## Gallus gallus TUBB2A (Tubulin beta chain)

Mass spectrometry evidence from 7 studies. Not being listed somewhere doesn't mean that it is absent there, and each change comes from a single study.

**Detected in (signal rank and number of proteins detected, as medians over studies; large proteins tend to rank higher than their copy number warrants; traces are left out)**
- chondrogenic micromass culture [#13 of 5900 (1 study)]
- skeletal muscle [#150 of 1000 (1 study)]
- bursa of Fabricius (Gallus gallus with Reticuloendotheliosis virus) [#2400 of 5600 (1 study)]
- liver [#1900 of 3300 (2 studies, 600 to 3200)]

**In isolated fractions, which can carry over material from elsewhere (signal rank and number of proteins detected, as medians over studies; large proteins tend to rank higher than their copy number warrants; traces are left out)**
- DT40 cells, chromatin [#34 of 4200 (1 study)]
- pectoralis major muscle, sarcoplasmic reticulum [#330 of 1700 (1 study)]

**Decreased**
- day 15 vs day 1 of chondrogenic culture — chondrogenic micromass cultures from chicken embryonic limb bud chondroprogenitor cells — 3x (n=3)
- day 6 vs day 1 of chondrogenic culture — chondrogenic micromass cultures from chicken embryonic limb bud chondroprogenitor cells — 1.8x (n=3)

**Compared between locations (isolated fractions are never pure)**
- migrasomes (collagen) vs cell body — Gallus gallus embryo cells — 1.4x lower (n=3)
- migrasomes (trypsin) vs cell body — Gallus gallus embryo cells — 1.5x lower (n=2)